**SFXN2 Sideroflexin-2 in Homo sapiens (entries 1 to 166 of 332)**

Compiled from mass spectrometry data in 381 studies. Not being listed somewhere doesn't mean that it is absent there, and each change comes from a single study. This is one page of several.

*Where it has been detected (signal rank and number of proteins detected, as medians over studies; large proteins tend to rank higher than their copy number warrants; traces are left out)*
- kidney cortex | rank 400 of 4600 (2 studies, 300 to 500)
- kidney tubulointerstitium | rank 600 of 6800 (1 study)
- kidney | rank 510 of 3100 (8 studies, middle half 310 to 850)
- kidney tubules | rank 700 of 5000 (1 study)
- primary hepatocytes | rank 860 of 4900 (3 studies, 660 to 1000)
- CD8+ CAR-T cells | rank 1200 of 6400 (1 study)
- T47D cells | rank 910 of 3800 (7 studies, 410 to 2100)
- prostate cancer organoids | rank 1400 of 7100 (1 study)
- kidney organoids | rank 1200 of 4200 (1 study)
- hepatocytes | rank 1100 of 3500 (7 studies, 1000 to 2000)
- bile duct | rank 1300 of 4600 (1 study)
- HCC1937 cells | rank 1200 of 4100 (1 study)
- MCF7 and T47D cells | rank 1800 of 7400 (1 study)
- OPM-2 cells | rank 1900 of 8100 (1 study)
- Merkel cell carcinoma xenograft tumor (Homo sapiens with Mus musculus) | rank 2200 of 11000 (1 study)
- hepatocyte spheroids | rank 1300 of 3400 (2 studies)
- LNCaP cells | rank 1700 of 6000 (7 studies, 1100 to 2500)
- MM.1S cells | rank 1700 of 5400 (7 studies, 1200 to 2700)
- HEL cells | rank 1800 of 5500 (1 study)
- prostate tumor orthograft (Homo sapiens with Mus musculus) | rank 1300 of 2700 (1 study)
- liver spheroids | rank 1900 of 5900 (1 study)
- iPSC-derived macrophages | rank 2100 of 7200 (2 studies, 1100 to 3200)
- 2-cell embryo | rank 2000 of 6100 (1 study)
- rectal cancer | rank 1600 of 4000 (1 study)
- mobilized peripheral blood CD34+ cells | rank 2400 of 8300 (1 study)
- VCaP cells | rank 2100 of 6300 (2 studies, 1600 to 2600)
- liver | rank 1800 of 4700 (19 studies, middle half 1400 to 2000)
- B-ALL cells | rank 1100 of 1800 (1 study)
- exocrine pancreas | rank 2100 of 5800 (2 studies, 2000 to 2300)
- skin tumor | rank 2300 of 6500 (1 study)
- germinal vesicle oocytes | rank 2200 of 6000 (1 study)
- colorectal adenoma | rank 2300 of 6300 (2 studies, 1900 to 2700)
- OV231 cells | rank 2500 of 7200 (1 study)
- HEK293A cells | rank 2000 of 4400 (1 study)
- intestinal organoid monolayers (Homo sapiens with microbial community) | rank 2400 of 6300 (1 study)
- LP-1 cells | rank 2700 of 8100 (1 study)
- KM12 cells | rank 2300 of 5500 (2 studies, 2000 to 2600)
- MCF-7 cells | rank 2600 of 6400 (18 studies, middle half 2100 to 3600)
- pancreas | rank 2400 of 5400 (4 studies, 1800 to 3100)
- cardiac microtissues | rank 1700 of 2800 (1 study)
- patient-derived tumoroids | rank 2700 of 6600 (1 study)
- liver metastasis | rank 2800 of 7000 (1 study)
- low-grade serous ovarian cancer cells | rank 1900 of 3400 (1 study)
- HEK293 Flp-In cells | rank 3100 of 8400 (1 study)
- jejunal enterocytes | rank 2600 of 6200 (1 study)
- transplanted colon organoids | rank 2300 of 4700 (1 study)
- HT-29 cells | rank 3300 of 9100 (3 studies, 2300 to 5000)
- colon goblet cells | rank 2800 of 6800 (1 study)
- breast tumor | rank 2400 of 4700 (4 studies, 570 to 4400)
- SEM cells | rank 3100 of 8100 (1 study)
- CD4+ T cells | rank 3000 of 7700 (2 studies, 2000 to 4100)
- T-REx-293 cells | rank 2900 of 7100 (2 studies, 2600 to 3200)
- OVCAR-3 cells | rank 3200 of 8700 (2 studies, 2200 to 4300)
- iPSC-derived cardiomyocytes | rank 3300 of 8500 (2 studies, 2600 to 4000)
- iPSC-derived endothelial cells | rank 2900 of 6700 (1 study)
- CD4+ CAR-T cells | rank 2500 of 5100 (1 study)
- neural progenitor cells | rank 3100 of 7500 (2 studies, 2000 to 4300)
- N/TERT-1 keratinocytes | rank 3000 of 6900 (1 study)
- platelets | rank 2300 of 3800 (2 studies, 2200 to 2300)
- SW1463 cells | rank 3400 of 8600 (1 study)
- prostate cancer cells | rank 3400 of 8400 (2 studies, 2600 to 4300)
- HEK293T cells | rank 3000 of 6400 (18 studies, middle half 2300 to 4200)
- HepG2 cells | rank 3300 of 7700 (13 studies, middle half 3100 to 3700)
- HEK293 cells | rank 3200 of 7100 (26 studies, middle half 2600 to 3700)
- SK-BR-3 cells | rank 2800 of 5600 (1 study)
- colorectal tumor | rank 3400 of 8000 (2 studies, 3000 to 3800)
- temporal artery | rank 2500 of 4200 (1 study)
- VL-17A cells | rank 3100 of 6100 (1 study)
- T cells | rank 2600 of 4400 (1 study)
- KURAMOCHI cells | rank 2800 of 5100 (1 study)
- H441 cells | rank 3500 of 7700 (2 studies, 3400 to 3600)
- Kasumi-1 cells | rank 3100 of 5900 (1 study)
- K029A cells | rank 3200 of 6300 (1 study)
- HEK293T cells (Homo sapiens with Severe acute respiratory syndrome coronavirus 2) | rank 2900 of 5200 (1 study)
- induced hepatocytes | rank 3100 of 5900 (1 study)
- proximal tubular epithelial cells | rank 3200 of 6400 (1 study)
- MelJuSo cells | rank 3400 of 6700 (1 study)
- T2 cells | rank 2800 of 4700 (1 study)
- gastric cancer cell lines | rank 3600 of 7500 (1 study)
- QBI-293 cells | rank 3500 of 7000 (1 study)
- leukemic stem/progenitor cells | rank 3700 of 7800 (1 study)
- BT-474 cells | rank 3700 of 7700 (2 studies, 3100 to 4300)
- Ishikawa cells | rank 3400 of 6800 (1 study)
- bone marrow plasma cells | rank 3200 of 5900 (1 study)
- exocrine pancreas parenchyma | rank 3200 of 5900 (1 study)
- MDA-MB-231 cells | rank 3300 of 6300 (8 studies, middle half 3000 to 4200)
- peripheral blood mononuclear cells | rank 3200 of 5900 (2 studies, 2900 to 3500)
- lung adenocarcinoma cells | rank 3600 of 7100 (2 studies, 3500 to 3600)
- KM12L4a cells | rank 3200 of 5600 (1 study)
- HEL92.1.7 cells | rank 3300 of 5800 (1 study)
- nasal epithelium ALI culture (Homo sapiens with Severe acute respiratory syndrome coronavirus 2) | rank 2800 of 4300 (1 study)
- DLD-1 cells | rank 4100 of 8900 (3 studies, 2200 to 5500)
- cerebral organoids | rank 3600 of 7200 (2 studies, 2900 to 4400)
- CD34+ bone marrow cells | rank 2800 of 4100 (1 study)
- Flp-In T-REx 293 cells | rank 3900 of 8300 (1 study)
- lung | rank 4300 of 9800 (2 studies, 3800 to 4700)
- Huh7 cells (Homo sapiens with MERS coronavirus) | rank 3600 of 6900 (1 study)
- MFM223 and MDA-MB-231 cells | rank 3600 of 6900 (1 study)
- HMC3 cells | rank 3900 of 8100 (2 studies, 3600 to 4200)
- RKO cells | rank 3400 of 5900 (1 study)
- iPSC-derived microglia | rank 3500 of 6500 (3 studies, 1300 to 3600)
- HCT116 cells | rank 4000 of 8300 (7 studies, 2600 to 6000)
- keratinocytes | rank 3100 of 4900 (1 study)
- jejunal enteroids | rank 3600 of 6700 (1 study)
- MDA-MB-231-LM2 cells | rank 3300 of 5600 (1 study)
- enteroids | rank 3600 of 6300 (1 study)
- 293T cells | rank 3900 of 7600 (1 study)
- 22Rv1 cells | rank 3600 of 6300 (2 studies, 3200 to 4000)
- embryonic stem cells | rank 4100 of 8100 (4 studies, 3700 to 5700)
- nasal epithelium ALI culture | rank 3000 of 4300 (1 study)
- 293T cells (Homo sapiens with Severe acute respiratory syndrome coronavirus 2) | rank 4000 of 7600 (1 study)
- AMO-1 cells | rank 3300 of 5300 (1 study)
- jejunal mucosa | rank 3700 of 6400 (1 study)
- MV4-11 cells | rank 3900 of 7400 (3 studies, 3500 to 4700)
- K562 cells | rank 3600 of 6200 (9 studies, middle half 3100 to 4100)
- KM12SM cells | rank 3800 of 6700 (1 study)
- Caco-2 cells | rank 4000 of 7400 (1 study)
- Caco-2 cells (Homo sapiens with Severe acute respiratory syndrome coronavirus 2) | rank 4000 of 7400 (1 study)
- LNCaP AI cells | rank 3800 of 6700 (1 study)
- HT-1080 cells | rank 4300 of 8500 (2 studies, 3600 to 5000)
- induced pluripotent stem cells | rank 4100 of 7900 (8 studies, middle half 2600 to 4700)
- renal proximal tubular epithelial cells | rank 4000 of 7500 (1 study)
- A549 cells | rank 4000 of 7100 (4 studies, 3700 to 5800)
- LS180 cells | rank 4900 of 11000 (1 study)
- colon organoids | rank 4100 of 7500 (1 study)
- renal proximal tubular epithelial cells (Homo sapiens with BK polyomavirus) | rank 4100 of 7500 (1 study)
- T-ALL cells | rank 4100 of 7500 (1 study)
- colon mucosa | rank 3400 of 4900 (1 study)
- TEX cells | rank 3900 of 6800 (1 study)
- A-498 cells | rank 4100 of 7400 (1 study)
- U2OS cells | rank 4300 of 8000 (5 studies, 2700 to 5100)
- EGI-1 cells | rank 3700 of 5800 (1 study)
- OVSAHO cells | rank 3400 of 5000 (1 study)
- pelvis bone marrow | rank 3600 of 5500 (1 study)
- Huh7 cells (Homo sapiens with Severe acute respiratory syndrome coronavirus 2) | rank 4200 of 7600 (1 study)
- HaCaT cells | rank 4600 of 9000 (2 studies, 4500 to 4600)
- tonsil | rank 3400 of 5000 (1 study)
- NCI-H660 cells | rank 4700 of 9500 (1 study)
- glioma stem cells | rank 4100 of 7000 (1 study)
- Huh7 cells | rank 4300 of 7900 (6 studies, 4100 to 5800)
- A673 cells | rank 3900 of 6300 (1 study)
- stem cell-derived cerebral organoids | rank 3700 of 5600 (1 study)
- cancer cell lines | rank 4200 of 7300 (1 study)
- SUM159PT cells | rank 3700 of 5600 (1 study)
- Calu-3 cells | rank 4300 of 7400 (2 studies, 4000 to 4600)
- U937 cells | rank 4300 of 7300 (1 study)
- mammary xenograft tumor (Homo sapiens with Mus musculus) | rank 4600 of 8100 (1 study)
- DAOY cells | rank 4200 of 7000 (1 study)
- Flp-In 293 cells | rank 4400 of 7700 (1 study)
- KM12C cells | rank 4200 of 6800 (1 study)
- RC-K8 cells | rank 4500 of 7800 (1 study)
- Ramos cells | rank 4100 of 6600 (1 study)
- OCI-AML3 cells | rank 4000 of 6000 (1 study)
- iPSC-derived neurons | rank 4600 of 8100 (3 studies, 3200 to 5700)
- ovarian tumor | rank 4400 of 7300 (3 studies, 2700 to 5000)
- differentiated neural progenitor cells | rank 4000 of 5900 (1 study)
- Calu-3 cells (Homo sapiens with Severe acute respiratory syndrome coronavirus 2) | rank 4400 of 7400 (3 studies, 4100 to 4500)
- NCI-H292 cells | rank 4000 of 6000 (1 study)
- PSN1 cells | rank 4900 of 8900 (1 study)
- intestinal epithelial cell monolayers | rank 3800 of 5500 (1 study)
- SH-SY5Y cells | rank 4800 of 8700 (7 studies, 3800 to 6000)
- LX-2 cells | rank 4400 of 7300 (2 studies, 3900 to 4900)
- endothelial colony forming cells | rank 4700 of 8300 (1 study)
- A375 cells | rank 4900 of 8500 (2 studies, 3500 to 6200)
- SK-MEL-2 cells | rank 4300 of 6600 (1 study)
- bone marrow mesenchymal stem cells | rank 4500 of 7100 (1 study)